# Acmsd – 2-amino-3-carboxymuconate-6-semialdehyde decarboxylase, Rattus norvegicus

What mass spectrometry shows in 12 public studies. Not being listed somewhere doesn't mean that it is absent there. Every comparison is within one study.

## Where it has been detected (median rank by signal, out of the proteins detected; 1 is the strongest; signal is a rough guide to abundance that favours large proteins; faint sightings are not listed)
* kidney	no. 570 of 4000 (6 studies, 410 to 1100)
* kidney tubules	no. 820 of 5900 (1 study)
* urine	no. 690 of 1900 (1 study)
* glomerulus	no. 1700 of 6200 (1 study)
* liver	no. 1400 of 3400 (5 studies, 820 to 1900)

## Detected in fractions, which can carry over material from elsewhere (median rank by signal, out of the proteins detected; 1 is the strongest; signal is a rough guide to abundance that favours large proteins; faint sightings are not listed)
* outer renal cortex, depleted of abundant proteins	no. 160 of 1500 (1 study)
* juxtamedullary renal cortex, depleted of abundant proteins	no. 180 of 1500 (1 study)

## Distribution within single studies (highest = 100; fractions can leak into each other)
* kidney 100

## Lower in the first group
* pregnancy (day 18 of gestation) vs non-pregnant, in liver of adult female Wistar rats: 2.5× (n=7)

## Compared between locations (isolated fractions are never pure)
* kidney vs lung, in Rattus norvegicus: quantified only in kidney (n=8, technical repeats)
* kidney vs liver, in Rattus norvegicus: quantified only in kidney (n=3)
* tubules vs glomeruli, after ex vivo perifusion, in Rattus norvegicus: 4× higher (n=3)
* lung vs kidney, in Rattus norvegicus: quantified only in kidney (n=4)